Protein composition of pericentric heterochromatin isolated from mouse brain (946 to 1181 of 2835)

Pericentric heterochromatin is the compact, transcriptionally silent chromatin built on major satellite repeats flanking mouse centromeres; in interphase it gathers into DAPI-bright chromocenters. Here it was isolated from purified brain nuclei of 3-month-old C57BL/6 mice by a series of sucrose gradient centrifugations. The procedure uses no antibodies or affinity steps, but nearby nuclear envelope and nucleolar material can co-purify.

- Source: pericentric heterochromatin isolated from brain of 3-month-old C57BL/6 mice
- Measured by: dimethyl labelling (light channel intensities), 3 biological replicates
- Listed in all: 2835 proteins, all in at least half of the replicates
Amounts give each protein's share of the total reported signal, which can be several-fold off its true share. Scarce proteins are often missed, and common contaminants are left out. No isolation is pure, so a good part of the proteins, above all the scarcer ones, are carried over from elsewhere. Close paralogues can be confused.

946. Hap1 [O35668]  57 ppm, usual location: cytoplasm and presynapse
947. Xpo1 [Q6P5F9]  56 ppm, usual location: cytoplasm and nucleus
948. Rcor1 [Q8CFE3]  56 ppm, usual location: nucleus
949. Ing3 [Q8VEK6]  56 ppm, usual location: nucleus
950. Gria2 [P23819]  56 ppm, usual location: cell membrane and postsynaptic cell membrane
951. Bicd2 [Q921C5]  55 ppm, usual location: Golgi and cytoplasm
952. Cyp46a1 [Q9WVK8]  55 ppm, usual location: endoplasmic reticulum and microsome membrane
953. Tmed7 [E9Q7G1]  55 ppm
954. Mre11 [Q61216]  55 ppm, usual location: nucleus and chromosome
955. Cpne6 [Q9Z140]  55 ppm, usual location: cytoplasm and cell membrane
956. Strap [Q9Z1Z2]  54 ppm, usual location: cytoplasm and nucleus
957. Exoc2 [Q9D4H1]  54 ppm, usual location: midbody and midbody ring
958. Gripap1 [Q8VD04]  54 ppm, usual location: early endosome membrane and recycling endosome membrane
959. RtcA [Q9D7H3]  54 ppm, seen in 2 of 3, usual location: nucleus and nucleoplasm
960. Trp53i11 [Q4QQM4]  54 ppm, usual location: membrane
961. Ubqln4 [Q99NB8]  54 ppm, usual location: nucleus and cytoplasm
962. Gtf3c2 [Q8BL74]  54 ppm, usual location: nucleus
963. Atxn1 [P54254]  53 ppm, usual location: cytoplasm and nucleus
964. Dctn2 [Q99KJ8]  53 ppm, usual location: cytoplasm and cytoskeleton
965. Pou3f3/Pou3f4 [P31361]  53 ppm, usual location: nucleus
966. Nsd2 [Q8BVE8]  53 ppm, usual location: nucleus and chromosome
967. Myh14 [Q6URW6]  53 ppm, seen in 2 of 3
968. Nfia [Q02780]  53 ppm, usual location: nucleus
969. Ndufs2 [Q91WD5]  53 ppm, usual location: mitochondrion
970. Zc3h6 [Q8BYK8]  53 ppm
971. Tf [Q921I1]  53 ppm, usual location: secreted
972. Ubp1 [Q811S7]  53 ppm, usual location: nucleus
973. Kpna4 [O35343]  52 ppm, usual location: cytoplasm and nucleus
974. Afg2a [Q3UMC0]  52 ppm, usual location: cytoplasm and mitochondrion
975. Cstf2t [Q8C7E9]  52 ppm, usual location: nucleus
976. Bud31 [Q6PGH1]  52 ppm, usual location: nucleus
977. Uhrf2 [Q7TMI3]  52 ppm, usual location: nucleus and chromosome
978. Gatad2a [Q8CHY6]  52 ppm, usual location: nucleus and chromosome
979. Ipo7 [Q9EPL8]  52 ppm, usual location: cytoplasm and nucleus
980. Eif3f [Q9DCH4]  52 ppm, usual location: cytoplasm
981. Foxp1 [P58462]  52 ppm, usual location: nucleus
982. Tox4 [Q8BU11]  52 ppm, usual location: nucleus and chromosome
983. Ncan [P55066]  51 ppm, usual location: secreted
984. Hpca [P84075]  51 ppm, usual location: cytoplasm and cytosol
985. Epb41l3 [Q9WV92]  51 ppm, usual location: cytoplasm and cytoskeleton
986. Aimp1 [P31230]  51 ppm, usual location: nucleus and cytoplasm
987. Mbd2 [Q9Z2E1]  51 ppm, usual location: nucleus and chromosome
988. Tbl2 [Q9R099]  51 ppm
989. Mtrex [Q9CZU3]  51 ppm, usual location: nucleus and nucleoplasm
990. Emsy [Q8BMB0]  51 ppm, usual location: nucleus
991. Dnm1 [P39053]  51 ppm, usual location: cell membrane and membrane
992. Qrich1 [Q3UA37]  51 ppm, usual location: nucleus and cytoplasm
993. Sacm1l [Q9EP69]  51 ppm, usual location: endoplasmic reticulum and Golgi
994. Anapc1 [P53995]  51 ppm
995. Ptpa [P58389]  51 ppm, usual location: cytoplasm and nucleus
996. Srsf5 [O35326]  51 ppm, usual location: nucleus
997. Xrcc1 [Q60596]  50 ppm, usual location: nucleus and chromosome
998. Ssu72 [Q9CY97]  50 ppm, usual location: nucleus and cytoplasm
999. Ddx6 [P54823]  50 ppm, usual location: cytoplasm and p-body
1000. Ttc3 [O88196]  50 ppm, usual location: nucleus and cytoplasm
1001. Iqsec1 [Q8R0S2]  50 ppm, usual location: cytoplasm and nucleus
1002. Pabpn1 [Q8CCS6]  50 ppm, usual location: cytoplasm and nucleus
1003. Tcf25 [Q8R3L2]  49 ppm, usual location: nucleus and cytoplasm
1004. Sec61a1 [P61620]  49 ppm, usual location: endoplasmic reticulum
1005. Rab5a [Q9CQD1]  49 ppm, usual location: cell membrane and early endosome membrane
1006. Tufm [Q8BFR5]  49 ppm, usual location: mitochondrion
1007. Msh6 [P54276]  49 ppm, usual location: nucleus and chromosome
1008. Usf2 [Q64705]  49 ppm, usual location: nucleus
1009. Zbtb11 [G5E8B9]  49 ppm, usual location: nucleus and nucleolus
1010. Srsf4 [Q8VE97]  48 ppm, usual location: nucleus
1011. Auh [Q9JLZ3]  48 ppm, usual location: mitochondrion
1012. Tnpo2 [Q99LG2]  48 ppm, usual location: cytoplasm and nucleus
1013. Rps6ka4 [Q9Z2B9]  48 ppm, usual location: nucleus
1014. Ints7 [Q7TQK1]  48 ppm, usual location: nucleus and chromosome
1015. Tra2b [P62996]  48 ppm, usual location: nucleus
1016. Pcbp3 [P57722]  47 ppm, usual location: cytoplasm
1017. Rpl22l1 [Q9D7S7]  47 ppm
1018. Ring1 [O35730]  47 ppm, usual location: nucleus
1019. Rtl5 [Q5DTT4]  47 ppm, seen in 2 of 3
1020. Dnajb11 [Q99KV1]  47 ppm, usual location: endoplasmic reticulum
1021. Copz1 [P61924]  47 ppm, usual location: cytoplasm and Golgi
1022. Hltf [Q6PCN7]  47 ppm, usual location: cytoplasm and nucleus
1023. Celf6 [Q7TN33]  47 ppm, usual location: nucleus and cytoplasm
1024. Hsbp1 [Q9CQZ1]  47 ppm, usual location: nucleus
1025. Copg2 [Q9QXK3]  46 ppm, usual location: cytoplasm and cytosol
1026. Myh11 [O08638]  46 ppm, seen in 2 of 3, usual location: melanosome and cytoplasm
1027. Nat10 [Q8K224]  46 ppm, usual location: nucleus and nucleolus
1028. Nap1l1 [P28656]  46 ppm, usual location: nucleus and cytoplasm
1029. Cbr1 [P48758]  46 ppm, usual location: cytoplasm
1030. Med29 [Q9DB91]  46 ppm, usual location: nucleus
1031. Ncbp1 [Q3UYV9]  46 ppm, usual location: nucleus and cytoplasm
1032. Med9 [Q8VCS6]  46 ppm, usual location: nucleus
1033. Med15 [Q924H2]  45 ppm, usual location: cytoplasm and nucleus
1034. Flywch1 [Q8CI03]  45 ppm, usual location: nucleus and chromosome
1035. Rif1 [Q6PR54]  45 ppm, usual location: nucleus and chromosome
1036. Rsrc1 [Q9DBU6]  45 ppm, usual location: nucleus and cytoplasm
1037. Aff4 [Q9ESC8]  45 ppm, usual location: nucleus and chromosome
1038. Rufy3 [Q9D394]  45 ppm, usual location: cytoplasm and endomembrane system
1039. Cbln1 [Q9R171]  45 ppm, usual location: secreted and postsynaptic cell membrane
1040. Pigk [Q9CXY9]  45 ppm, usual location: endoplasmic reticulum
1041. Ralgapa1 [Q6GYP7]  45 ppm, seen in 2 of 3, usual location: cytoplasm and nucleus
1042. Hsp90aa1 [P07901]  45 ppm, usual location: nucleus and cytoplasm
1043. Nr2f2 [P43135]  44 ppm, usual location: nucleus
1044. Uchl5 [Q9WUP7]  44 ppm, usual location: cytoplasm and nucleus
1045. Rnf20 [Q5DTM8]  44 ppm, usual location: nucleus
1046. Ehmt2 [Q9Z148]  44 ppm, usual location: nucleus and chromosome
1047. Rcc2 [Q8BK67]  44 ppm, usual location: nucleus and nucleolus
1048. Krt8 [P11679]  44 ppm, seen in 2 of 3, usual location: cytoplasm and nucleus
1049. Slc25a12 [Q8BH59]  44 ppm, usual location: mitochondrion
1050. Ankrd12 [G5E893]  44 ppm
1051. Zmynd11 [Q8R5C8]  44 ppm, usual location: nucleus and chromosome
1052. Gar1 [Q9CY66]  44 ppm, usual location: nucleus and nucleolus
1053. Phf6 [Q9D4J7]  43 ppm, usual location: nucleus and nucleolus
1054. Prkar1a [Q9DBC7]  43 ppm, usual location: cell membrane
1055. Usp48 [Q3V0C5]  43 ppm, usual location: cytoplasm and nucleus
1056. Ss18l1 [Q8BW22]  43 ppm, seen in 2 of 3, usual location: nucleus and chromosome
1057. Prkra [Q9WTX2]  43 ppm, usual location: cytoplasm and perinuclear region
1058. Men1 [O88559]  43 ppm, usual location: nucleus
1059. Prpf38b [Q80SY5]  43 ppm, usual location: nucleus
1060. Tada1 [Q99LM9]  43 ppm, usual location: nucleus
1061. Kmt2a [P55200]  43 ppm, usual location: nucleus
1062. Clock [O08785]  43 ppm, usual location: nucleus and cytoplasm
1063. Tra2a [Q6PFR5]  43 ppm, usual location: nucleus
1064. Taf4 [A0A2I3BPN6]  43 ppm
1065. Dapk3 [O54784]  43 ppm, seen in 2 of 3, usual location: nucleus and pml body
1066. Smarcd2 [Q99JR8]  42 ppm, usual location: nucleus
1067. Atp6v1b2 [P62814]  42 ppm, usual location: apical cell membrane and melanosome
1068. Eif4h [Q9WUK2]  42 ppm, usual location: cytoplasm and perinuclear region
1069. Phrf1 [A6H619]  42 ppm
1070. Fam98a [Q3TJZ6]  42 ppm
1071. Gtf2h1 [Q9DBA9]  42 ppm, usual location: nucleus
1072. Gprasp1 [Q5U4C1]  42 ppm, usual location: cytoplasm
1073. Brd8 [Q8R3B7]  42 ppm, usual location: nucleus
1074. Znf318 [Q99PP2]  42 ppm, usual location: nucleus
1075. Emc3 [Q99KI3]  42 ppm, usual location: endoplasmic reticulum
1076. Nfrkb [Q6PIJ4]  42 ppm, usual location: nucleus
1077. Erlec1 [Q8VEH8]  42 ppm, usual location: endoplasmic reticulum
1078. Rnpc3 [Q3UZ01]  42 ppm, usual location: nucleus
1079. Polr2i [P60898]  41 ppm, usual location: nucleus and nucleolus
1080. Tle5 [P63002]  41 ppm, usual location: nucleus
1081. Hmgxb3 [G3X9M3]  41 ppm
1082. Tmed2 [Q9R0Q3]  41 ppm, usual location: cytoplasmic vesicle membrane and cytoplasmic vesicle
1083. Tmem35a [Q9D328]  41 ppm, usual location: peroxisome and cytoplasmic vesicle
1084. Polr2f [P61219]  41 ppm, usual location: nucleus and nucleolus
1085. Dst [Q91ZU6]  41 ppm, usual location: cytoplasm and cytoskeleton
1086. Obi1 [Q8K2Y0]  41 ppm, usual location: chromosome
1087. Cic [Q924A2]  41 ppm, usual location: nucleus
1088. Ints2 [Q80UK8]  41 ppm, usual location: nucleus and cytoplasm
1089. Pnkp [Q9JLV6]  41 ppm, usual location: nucleus
1090. Rbm6 [S4R1W5]  41 ppm
1091. Ube3c [Q80U95]  41 ppm
1092. Foxk2 [Q3UCQ1]  41 ppm, usual location: nucleus and cytoplasm
1093. Stt3a [P46978]  41 ppm, usual location: endoplasmic reticulum
1094. Bcap31 [Q61335]  41 ppm, usual location: endoplasmic reticulum
1095. Suds3 [Q8BR65]  41 ppm, usual location: nucleus
1096. Usp7 [Q6A4J8]  41 ppm, usual location: nucleus and cytoplasm
1097. Khsrp [Q3U0V1]  40 ppm, usual location: nucleus and cytoplasm
1098. Metap1 [Q8BP48]  40 ppm, usual location: cytoplasm
1099. Atp13a1 [Q9EPE9]  40 ppm, usual location: endoplasmic reticulum
1100. Zc3h7b [F8VPP8]  40 ppm
1101. Nelfcd [Q922L6]  40 ppm, usual location: nucleus
1102. Gpkow [Q56A08]  40 ppm, usual location: nucleus
1103. Mycbp [Q9EQS3]  40 ppm, usual location: cytoplasm and nucleus
1104. Meaf6 [Q2VPQ9]  40 ppm, usual location: nucleus and nucleolus
1105. Nhp2 [Q9CRB2]  40 ppm, usual location: nucleus and nucleolus
1106. Actr8 [Q8R2S9]  40 ppm, usual location: nucleus and chromosome
1107. Smc1b [Q920F6]  40 ppm, usual location: nucleus and chromosome
1108. Taf6 [Q62311]  40 ppm, usual location: nucleus
1109. Trerf1 [Q8BXJ2]  40 ppm, usual location: nucleus
1110. Esrra [O08580]  40 ppm, usual location: nucleus and cytoplasm
1111. Ndufs6 [P52503]  40 ppm, seen in 2 of 3, usual location: mitochondrion
1112. Ints8 [Q80V86]  39 ppm, usual location: nucleus and chromosome
1113. Plcb4 [V9GXQ9]  39 ppm
1114. Acss3 [Q14DH7]  39 ppm, seen in 2 of 3, usual location: mitochondrion
1115. Ercc2 [O08811]  39 ppm, usual location: nucleus and cytoplasm
1116. Arxes2/Arxes1 [C0HK80]  39 ppm, usual location: endoplasmic reticulum
1117. Ythdf1 [P59326]  39 ppm, usual location: cytoplasm and p-body
1118. Pum3 [Q8BKS9]  39 ppm, usual location: nucleus and nucleolus
1119. Dhx36 [Q8VHK9]  39 ppm, usual location: nucleus and cytoplasm
1120. Uba1 [Q02053]  39 ppm, usual location: cytoplasm and mitochondrion
1121. Tpi1 [P17751]  39 ppm, usual location: cytoplasm
1122. Dgcr8 [Q9EQM6]  38 ppm, usual location: nucleus and nucleolus
1123. Nr2c2 [P49117]  38 ppm, usual location: nucleus
1124. Clcn6 [O35454]  38 ppm, seen in 2 of 3, usual location: late endosome membrane
1125. Gid8 [Q9D7M1]  38 ppm, usual location: cytoplasm and nucleus
1126. Dgke [Q9R1C6]  38 ppm, usual location: membrane and cytoplasm
1127. Atp5f1c [Q91VR2]  38 ppm, usual location: mitochondrion
1128. Pfkp [Q9WUA3]  38 ppm, usual location: cytoplasm
1129. Tent4b [Q68ED3]  38 ppm, usual location: nucleus and nucleolus
1130. Sec23a [Q01405]  38 ppm, usual location: cytoplasmic vesicle and copii-coated vesicle membrane
1131. Sap30l [Q5SQF8]  37 ppm, usual location: nucleus and nucleolus
1132. Csde1 [Q91W50]  37 ppm, usual location: cytoplasm and stress granule
1133. Mdh2 [P08249]  37 ppm, usual location: mitochondrion
1134. Slu7 [Q8BHJ9]  37 ppm, usual location: nucleus and cytoplasm
1135. Atp6v0d1 [P51863]  37 ppm, usual location: membrane and lysosome
1136. Xrn2 [Q9DBR1]  37 ppm, usual location: nucleus and nucleolus
1137. Bmi1 [P25916]  37 ppm, seen in 2 of 3, usual location: nucleus and cytoplasm
1138. Mad2l1 [Q9Z1B5]  37 ppm, usual location: nucleus and chromosome
1139. Irf2bp1 [Q8R3Y8]  37 ppm, usual location: nucleus
1140. Zrsr2-ps1 [Q64707]  37 ppm, usual location: nucleus
1141. Usp34 [Q6ZQ93]  37 ppm
1142. Gpsm1 [Q6IR34]  36 ppm, usual location: cytoplasm and cytosol
1143. Ift22 [Q9DAI2]  36 ppm, usual location: cell projection and cilium
1144. Prc1 [Q99K43]  36 ppm, seen in 2 of 3, usual location: nucleus and cytoplasm
1145. Ncor1 [E9Q2B2]  36 ppm
1146. Xrcc6 [P23475]  36 ppm, usual location: nucleus and chromosome
1147. Scfd1 [Q8BRF7]  36 ppm, usual location: cytoplasm and endoplasmic reticulum
1148. Rer1 [Q9CQU3]  36 ppm, usual location: Golgi
1149. Gemin4 [Q6P6L6]  36 ppm
1150. Taf1 [Q80UV9]  36 ppm, usual location: nucleus
1151. Rbm3 [O89086]  36 ppm, usual location: nucleus and cytoplasm
1152. Taf5 [Q8C092]  36 ppm, usual location: nucleus
1153. Apoe [P08226]  36 ppm, seen in 2 of 3, usual location: secreted and extracellular space
1154. Kdm5b [Q80Y84]  35 ppm, usual location: nucleus
1155. Hspa4l [P48722]  35 ppm, usual location: cytoplasm and nucleus
1156. Cnksr2 [Q80YA9]  35 ppm, usual location: cytoplasm and membrane
1157. Dnttip1 [Q99LB0]  35 ppm, usual location: nucleus
1158. Skic2 [Q6NZR5]  35 ppm, seen in 2 of 3, usual location: nucleus and cytoplasm
1159. Snrnp27 [Q8K194]  35 ppm, usual location: nucleus
1160. Vrk1 [Q80X41]  35 ppm, usual location: nucleus and cytoplasm
1161. Cdk12 [Q14AX6]  35 ppm, usual location: nucleus
1162. Ndufv1 [Q91YT0]  35 ppm, usual location: mitochondrion
1163. Hook3 [Q8BUK6]  35 ppm, usual location: cytoplasm and cytoskeleton
1164. Msi2 [Q920Q6]  35 ppm, usual location: cytoplasm
1165. Tef [Q9JLC6]  35 ppm, usual location: nucleus
1166. Med10 [Q9CXU0]  35 ppm, usual location: nucleus
1167. Yars1 [Q91WQ3]  35 ppm, usual location: cytoplasm and nucleus
1168. Gtf3c5 [Q8R2T8]  35 ppm, usual location: nucleus
1169. Prkcg [P63318]  35 ppm, seen in 2 of 3, usual location: cytoplasm and perinuclear region
1170. Med21 [Q9CQ39]  34 ppm, usual location: nucleus
1171. Sel1l [Q9Z2G6]  34 ppm, usual location: endoplasmic reticulum
1172. Glg1 [Q61543]  34 ppm, usual location: cell membrane and Golgi
1173. Asph [Q8BSY0]  34 ppm, usual location: endoplasmic reticulum and sarcoplasmic reticulum membrane
1174. Mef2c/Mef2a [Q8CFN5]  34 ppm, usual location: nucleus and cytoplasm
1175. Cdk9 [Q99J95]  34 ppm, usual location: nucleus and cytoplasm
1176. Uqcrfs1 [Q9CR68]  34 ppm, usual location: mitochondrion
1177. Camkv [Q3UHL1]  34 ppm, usual location: cell membrane and cytoplasmic vesicle membrane
1178. Nmnat1 [Q9EPA7]  34 ppm, usual location: nucleus and cytoplasm
1179. Q3TTL0, Uncharacterized protein C3orf38 homolog  33 ppm
1180. Cntn1 [P12960]  33 ppm, usual location: cell membrane
1181. Ndufs3 [Q9DCT2]  33 ppm, usual location: mitochondrion